Title: Homo sapiens Guanine nucleotide-exchange factor SEC12 (PREB) [Q9HCU5] (entries 1 to 243 of 729)

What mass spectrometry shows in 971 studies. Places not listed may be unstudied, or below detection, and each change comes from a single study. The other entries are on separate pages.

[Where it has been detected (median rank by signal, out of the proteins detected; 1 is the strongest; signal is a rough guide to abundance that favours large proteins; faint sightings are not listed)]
- right atrial appendage  no. 180 of 3900 (1 study)
- femoral artery  no. 240 of 3600 (1 study)
- 2-cell embryo  no. 520 of 6100 (1 study)
- germinal vesicle oocytes  no. 540 of 6000 (1 study)
- blastocyst  no. 620 of 5800 (1 study)
- interventricular septum  no. 620 of 5400 (1 study)
- exocrine pancreas  no. 660 of 5800 (2 studies, 630 to 680)
- LX-2 cells  no. 780 of 7300 (2 studies, 350 to 1200)
- KM12SM cells  no. 810 of 6700 (1 study)
- induced hepatocytes  no. 780 of 5900 (1 study)
- SNU-423 cells  no. 880 of 6600 (1 study)
- KM12C cells  no. 940 of 6800 (1 study)
- temporal artery  no. 760 of 4200 (1 study)
- occipital artery  no. 770 of 4200 (1 study)
- NUGC-4 cells  no. 580 of 2300 (1 study)
- OV231 cells  no. 1100 of 7200 (1 study)
- D283 Med cells  no. 1300 of 9600 (1 study)
- NCI-H660 cells  no. 1300 of 9500 (1 study)
- EBC-1 cells  no. 1200 of 7100 (1 study)
- LPS141 cells  no. 1100 of 6600 (1 study)
- CA1 region of hippocampus  no. 1000 of 5300 (1 study)
- TT cells  no. 1300 of 8100 (1 study)
- NBL-S cells  no. 880 of 3900 (1 study)
- mammary xenograft tumor (Homo sapiens with Mus musculus)  no. 1300 of 8100 (1 study)
- MCF7-TR cells  no. 840 of 3100 (1 study)
- hepatic stellate cells  no. 1200 of 6400 (1 study)
- endothelial colony forming cells  no. 1400 of 8300 (1 study)
- RPMI-8226 cells  no. 1100 of 4900 (3 studies, 1000 to 1200)
- VL-17A cells  no. 1200 of 6100 (1 study)
- CD4+ T cells  no. 1400 of 7700 (2 studies, 830 to 1900)
- Hep3B2.1-7 cells  no. 1300 of 6600 (1 study)
- skin tumor  no. 1300 of 6500 (1 study)
- CD8+ CAR-T cells  no. 1200 of 6400 (1 study)
- COR-L24 cells  no. 1400 of 8500 (1 study)
- SW480 cells  no. 1400 of 7400 (6 studies, 590 to 2400)
- LS1034 cells  no. 1400 of 7900 (1 study)
- AMO-1 cells  no. 1200 of 5300 (1 study)
- bile duct  no. 1100 of 4600 (1 study)
- LS180 cells  no. 1700 of 11000 (1 study)
- pancreatic stroma  no. 1200 of 5300 (1 study)
- NCI-H2030 cells  no. 1200 of 5600 (2 studies, 1100 to 1300)
- HEL cells  no. 1200 of 5500 (1 study)
- LP-1 cells  no. 1500 of 8100 (1 study)
- adipocytes  no. 1000 of 3700 (2 studies, 820 to 1200)
- SK-MEL-28 cells  no. 1400 of 7000 (2 studies, 580 to 2200)
- articular chondrocytes  no. 1400 of 7200 (1 study)
- MCF7 and T47D cells  no. 1500 of 7400 (1 study)
- LNCaP AI cells  no. 1400 of 6700 (1 study)
- MV4-11 cells  no. 1400 of 6300 (6 studies, 260 to 2300)
- skeletal muscle fibers  no. 770 of 2000 (5 studies, 480 to 1100)
- esophagus  no. 1200 of 4600 (2 studies)
- NCI-H929 cells  no. 1600 of 8500 (1 study)
- liver metastasis  no. 1500 of 7000 (1 study)
- prostate cancer organoids  no. 1500 of 7100 (1 study)
- oocytes  no. 780 of 1900 (1 study)
- pancreas  no. 1200 of 4500 (5 studies, 940 to 1300)
- SNU-C5 cells (Homo sapiens with Escherichia coli)  no. 1700 of 9100 (1 study)
- SW1463 cells  no. 1700 of 8600 (1 study)
- MFM223 and MDA-MB-231 cells  no. 1500 of 6900 (1 study)
- patient-derived tumoroids  no. 1500 of 6600 (1 study)
- SK-MEL-2 cells  no. 1500 of 6600 (1 study)
- N/TERT-1 keratinocytes  no. 1500 of 6900 (1 study)
- Flp-In T-REx 293 cells  no. 1700 of 8300 (1 study)
- SU.86.86 cells  no. 1700 of 7900 (1 study)
- HEK293T cells (Homo sapiens with Severe acute respiratory syndrome coronavirus 2)  no. 1300 of 5200 (1 study)
- intermediate monocytes  no. 1200 of 4100 (1 study)
- THP-1 cells  no. 1300 of 4800 (16 studies, middle half 1100 to 1500)
- SW620 cells  no. 1500 of 6700 (4 studies, 1100 to 2600)
- bone marrow plasma cells  no. 1300 of 4900 (2 studies, 960 to 1700)
- sperm  no. 1300 of 5000 (5 studies, 930 to 2000)
- AML blasts  no. 1500 of 5800 (2 studies, 860 to 2100)
- SNU-C5 cells  no. 1700 of 8000 (1 study)
- HMC3 cells  no. 1700 of 8100 (2 studies, 1000 to 2500)
- OPM-2 cells  no. 1700 of 8100 (1 study)
- pelvis bone marrow  no. 1400 of 5500 (1 study)
- colon organoids  no. 1700 of 7500 (1 study)
- K029A cells  no. 1600 of 6600 (1 study)
- cultured cancer cells  no. 1800 of 8300 (1 study)
- dentate gyrus  no. 1400 of 4900 (1 study)
- CaOV3 cells  no. 1400 of 5000 (1 study)
- pancreatic tumor  no. 1800 of 7600 (3 studies, 1600 to 2100)
- microglia  no. 1700 of 7200 (1 study)
- peripheral blood AML blasts  no. 1500 of 5500 (1 study)
- enteroids  no. 1600 of 6300 (1 study)
- peripheral blood leukemia cells  no. 1500 of 5600 (3 studies, 1400 to 1700)
- intestinal epithelial cell monolayers  no. 1500 of 5500 (1 study)
- acute myeloid leukemia cells  no. 1400 of 4300 (1 study)
- low-grade serous ovarian cancer cells  no. 1200 of 3400 (1 study)
- PSN1 cells  no. 2000 of 8900 (1 study)
- neural stem cells  no. 1900 of 8400 (2 studies, 1400 to 2500)
- HL-60 cells  no. 1600 of 5500 (4 studies, 1000 to 2900)
- A673 cells  no. 1600 of 5900 (2 studies, 1400 to 1800)
- vertebra bone marrow  no. 1600 of 5400 (1 study)
- trophectoderm-like cells  no. 2000 of 8600 (1 study)
- valve interstitial cells  no. 1800 of 7600 (1 study)
- HepG2 cells  no. 1600 of 6000 (20 studies, middle half 1200 to 2000)
- OCI-AML2 cells  no. 1600 of 5200 (2 studies, 1300 to 1800)
- MKN45 cells  no. 1100 of 2400 (1 study)
- pancreatic islets  no. 1500 of 4700 (3 studies, 920 to 2000)
- primary hepatocytes  no. 1600 of 5400 (2 studies, 1500 to 1700)
- iPSC-derived astrocytes  no. 1800 of 6800 (4 studies, 480 to 4600)
- OVSAHO cells  no. 1500 of 5000 (1 study)
- lung adenocarcinoma cells  no. 1800 of 7100 (2 studies, 1800 to 1900)
- H441 cells  no. 1900 of 7600 (3 studies, 1600 to 2500)
- BE(2)-C cells  no. 1600 of 5400 (2 studies, 1300 to 1900)
- KM12 cells  no. 1600 of 5500 (2 studies)
- iPSC-derived cardioids  no. 1500 of 4600 (1 study)
- testis  no. 1400 of 3900 (2 studies, 830 to 1900)
- MNT-1 cells  no. 1700 of 5800 (2 studies, 1600 to 1700)
- myospheres  no. 1100 of 2500 (1 study)
- thoracic aorta  no. 1800 of 6800 (1 study)
- colorectal adenoma  no. 1600 of 5200 (2 studies, 1500 to 1700)
- macrophages  no. 1400 of 3600 (2 studies, 710 to 2000)
- 451Lu cells  no. 1400 of 4000 (1 study)
- HFE145 cells  no. 1100 of 2400 (1 study)
- LNCaP cells  no. 1700 of 6000 (7 studies, 1100 to 2100)
- MEG-01 cells  no. 1900 of 7300 (2 studies, 1800 to 2100)
- brainstem  no. 1400 of 4000 (1 study)
- proximal tubular epithelial cells  no. 1800 of 6400 (1 study)
- H460 cells  no. 1600 of 4800 (2 studies, 1500 to 1600)
- HMy2.C1R cells  no. 2000 of 7700 (1 study)
- granulosa cells  no. 1400 of 4000 (4 studies, 1100 to 1700)
- Calu-3 cells  no. 2000 of 7400 (2 studies, 1900 to 2000)
- THP-1 cells (Homo sapiens with Semliki Forest virus)  no. 1600 of 4900 (1 study)
- 1321N1 cells  no. 2400 of 11000 (1 study)
- cultured breast cell line  no. 1900 of 6900 (1 study)
- MOLM-13 cells  no. 1800 of 5800 (3 studies, 1100 to 3300)
- prostate cancer cells  no. 2100 of 8400 (2 studies, 1700 to 2600)
- jejunal enteroids  no. 1900 of 6700 (1 study)
- Merkel cell carcinoma xenograft tumor (Homo sapiens with Mus musculus)  no. 2400 of 11000 (1 study)
- low-grade serous ovarian carcinoma cell lines  no. 1700 of 5500 (1 study)
- tumor  no. 1900 of 6200 (1 study)
- DU145 cells  no. 1900 of 6200 (2 studies, 1600 to 2100)
- 293T cells  no. 2100 of 7600 (1 study)
- cardiac microtissue  no. 1400 of 3300 (1 study)
- QBI-293 cells  no. 2000 of 7000 (1 study)
- Ramos cells  no. 1800 of 5500 (4 studies, 520 to 2200)
- fibroblasts  no. 2000 of 6800 (5 studies, 1800 to 5000)
- 293T cells (Homo sapiens with Severe acute respiratory syndrome coronavirus 2)  no. 2100 of 7600 (1 study)
- pancreatic neuroendocrine neoplasm  no. 2000 of 7000 (1 study)
- RH36 cells  no. 1600 of 4300 (1 study)
- MM.1S cells  no. 1800 of 5600 (8 studies, middle half 1400 to 2600)
- blood platelets  no. 1400 of 3700 (2 studies, 1300 to 1600)
- OMM2.3 cells  no. 1400 of 3300 (1 study)
- SK-N-BE(2) cells (Homo sapiens with Human alphaherpesvirus 3)  no. 1800 of 5600 (1 study)
- NCI-H292 cells  no. 1900 of 6000 (1 study)
- TIG-3 cells  no. 2000 of 6700 (1 study)
- K562 cells  no. 2000 of 6500 (18 studies, middle half 1800 to 2700)
- telencephalic organoids  no. 1900 of 5900 (1 study)
- mature monocyte-derived dendritic cells  no. 1500 of 3800 (1 study)
- ML-2 cells  no. 1900 of 5800 (1 study)
- skull bone marrow  no. 1600 of 4300 (1 study)
- colon goblet cells  no. 2000 of 6800 (1 study)
- adrenal medulla  no. 1200 of 2400 (1 study)
- HEK293 cells  no. 2000 of 6800 (36 studies, middle half 1600 to 3000)
- placental villi (Homo sapiens with Zika virus)  no. 1400 of 3200 (1 study)
- cancer-associated fibroblasts  no. 2000 of 6700 (2 studies, 1300 to 2700)
- THP-1 macrophages  no. 1700 of 4800 (8 studies, middle half 1600 to 2000)
- T2 cells  no. 1700 of 4700 (1 study)
- metastatic pancreatic ductal adenocarcinoma tumor  no. 2100 of 7000 (1 study)
- mesenchymal stem cells  no. 2100 of 6800 (3 studies, 1300 to 3300)
- SW480 and SW620 cells  no. 1500 of 3700 (1 study)
- LGG275 astrocytoma cells  no. 1800 of 5300 (1 study)
- Huh7 cells (Homo sapiens with Severe acute respiratory syndrome coronavirus 2)  no. 1900 of 5900 (2 studies, 1900 to 2000)
- colorectal cancer organoids  no. 2000 of 6300 (2 studies, 1200 to 2800)
- cholangiocytes  no. 2200 of 7500 (1 study)
- U-87 MG cells  no. 2200 of 7400 (3 studies, 2100 to 2700)
- placental villi  no. 1400 of 3200 (1 study)
- lentoid bodies  no. 2400 of 8700 (1 study)
- tonsil  no. 1800 of 5000 (1 study)
- T47D cells  no. 1900 of 5600 (5 studies, 1100 to 3400)
- naive pluripotent stem cells  no. 1700 of 4300 (1 study)
- CHP-212 cells  no. 1100 of 1900 (1 study)
- skin  no. 1800 of 5000 (4 studies, 1300 to 2900)
- DLD-1 cells  no. 2100 of 6600 (5 studies, 1800 to 3300)
- JHOC-5 cells  no. 2100 of 6900 (2 studies, 1800 to 2500)
- astrocytes  no. 1900 of 5600 (1 study)
- WM239A cells  no. 2200 of 7200 (1 study)
- H1299 cells  no. 2200 of 7300 (3 studies, 1800 to 2200)
- glioblastoma cells  no. 2100 of 6800 (4 studies, 1700 to 3100)
- MDA-MB-468 cells  no. 2000 of 6200 (4 studies, 1900 to 2600)
- trophoblast stem cells  no. 1900 of 5200 (2 studies, 1800 to 1900)
- BT-474 cells  no. 2300 of 7700 (2 studies, 2100 to 2500)
- iPSC-derived neuronal cells  no. 2300 of 7600 (1 study)
- keratinocytes  no. 1700 of 4300 (3 studies, 1300 to 2200)
- SKM-1 cells  no. 2000 of 6000 (1 study)
- intestine  no. 1300 of 2600 (1 study)
- PC-3 cells  no. 2100 of 6400 (9 studies, middle half 1600 to 2300)
- leukemic stem/progenitor cells  no. 2300 of 7800 (1 study)
- OV81.2 cells  no. 2200 of 7200 (1 study)
- Mono-Mac-6 cells  no. 2000 of 6000 (1 study)
- Huh-7 Lunet cells  no. 1400 of 2700 (1 study)
- JeKo-1 cells  no. 2000 of 5500 (1 study)
- HepAD38 cells  no. 1800 of 4400 (1 study)
- Jurkat cells  no. 2100 of 6500 (13 studies, middle half 1900 to 2900)
- AC16 cells  no. 2100 of 6500 (2 studies, 1500 to 2800)
- MRC-5 cells  no. 2000 of 5900 (1 study)
- soleus muscle  no. 1600 of 3600 (1 study)
- mature monocyte-derived dendritic cells (Homo sapiens with human herpesvirus 1)  no. 1600 of 3800 (1 study)
- iPSC-derived microglia  no. 2100 of 6500 (3 studies, 1600 to 2800)
- iPSC-derived macrophages  no. 1900 of 5300 (3 studies, 1700 to 2200)
- blood neutrophils  no. 1600 of 3500 (8 studies, middle half 1200 to 1800)
- HEK293 Flp-In cells  no. 2500 of 8400 (1 study)
- monocyte-derived mature dendritic cells (Homo sapiens with Human alphaherpesvirus 1)  no. 1700 of 3900 (1 study)
- intestinal organoid monolayers (Homo sapiens with microbial community)  no. 2100 of 6300 (1 study)
- mature monocyte-derived dendritic cells (Homo sapiens with human herpesvirus 2)  no. 1700 of 3800 (1 study)
- ovarian tumor  no. 2300 of 7300 (3 studies, 2200 to 2500)
- iPSC-derived neural cells  no. 2400 of 8300 (1 study)
- MCF-7 cells  no. 2000 of 5400 (24 studies, middle half 1500 to 2300)
- Huh7 cells  no. 2300 of 7300 (10 studies, middle half 1300 to 2500)
- brain organoids (Homo sapiens with Oropouche virus)  no. 1900 of 5200 (1 study)
- NUGC cells  no. 1300 of 2200 (1 study)
- neurons  no. 2000 of 5800 (1 study)
- iPSC-derived cortical neurons  no. 2000 of 5500 (2 studies, 1900 to 2100)
- jejunal enterocytes  no. 2100 of 6200 (1 study)
- skeletal muscle myotubes  no. 1600 of 3400 (2 studies, 1500 to 1700)
- monocyte-derived macrophages  no. 1900 of 5000 (8 studies, middle half 1300 to 2200)
- astrocytes (Homo sapiens with Human immunodeficiency virus 1 with Severe acute respiratory syndrome coronavirus 2)  no. 2000 of 5600 (1 study)
- monocyte-derived mature dendritic cells  no. 1700 of 3900 (1 study)
- iPSC-derived neurons  no. 2400 of 7500 (4 studies, 1600 to 3000)
- muscle-tendon tissue  no. 1500 of 3000 (1 study)
- T cells  no. 1800 of 4200 (6 studies, 1300 to 1900)
- MDA-MB-435 cells  no. 1200 of 2000 (1 study)
- dermal fibroblasts  no. 2100 of 5800 (7 studies, 1900 to 3200)
- MM6 cells  no. 2100 of 5900 (1 study)
- neutrophils  no. 1700 of 3900 (2 studies, 1300 to 2200)
- IGROV1 cells  no. 2000 of 5200 (1 study)
- SaOS-2 cells  no. 2300 of 7000 (1 study)
- chronic lymphocytic leukemia cells  no. 1800 of 4000 (2 studies, 1300 to 2200)
- double-positive cells  no. 2100 of 5800 (1 study)
- liver spheroids  no. 2100 of 5900 (1 study)
- Calu-3 cells (Homo sapiens with Severe acute respiratory syndrome coronavirus 2)  no. 2400 of 7400 (4 studies, 1900 to 2700)
- MRC-5 cells (Homo sapiens with Simian adenovirus Y25 with Severe acute respiratory syndrome coronavirus 2)  no. 2100 of 5900 (1 study)
- SK-N-BE(2)-C cells  no. 1900 of 4700 (1 study)
- iPSC-derived cardiomyocytes  no. 2200 of 6400 (4 studies, 1600 to 2800)
- HFF-1 cells (Homo sapiens with Human betaherpesvirus 5)  no. 2000 of 5100 (1 study)
- hepatocyte spheroids  no. 1600 of 3200 (3 studies, 1300 to 2300)
- transplanted colon organoids  no. 1900 of 4700 (1 study)
- liver  no. 1900 of 4800 (18 studies, middle half 1600 to 2200)
- neural progenitor cells  no. 2400 of 7300 (3 studies, 2200 to 4300)
- glioblastoma primary cells  no. 1600 of 3200 (1 study)
- astrocytes (Homo sapiens with Severe acute respiratory syndrome coronavirus 2)  no. 2100 of 5600 (1 study)
- pancreatic β-like cell spheroids  no. 1400 of 2400 (1 study)